Peroxiredoxin like 2A (PRXL2A) in Canis lupus

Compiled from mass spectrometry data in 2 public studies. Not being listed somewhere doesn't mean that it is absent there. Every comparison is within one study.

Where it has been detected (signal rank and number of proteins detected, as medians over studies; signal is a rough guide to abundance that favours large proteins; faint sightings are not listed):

endothelial colony-forming cells | rank 5000 of 7200 (1 study)

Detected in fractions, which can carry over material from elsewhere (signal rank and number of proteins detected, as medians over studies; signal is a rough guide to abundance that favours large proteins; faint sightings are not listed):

duodenum, mucus | rank 460 of 3300 (1 study)
jejunum, mucus | rank 830 of 3500 (1 study)
ileum, mucus | rank 810 of 3100 (1 study)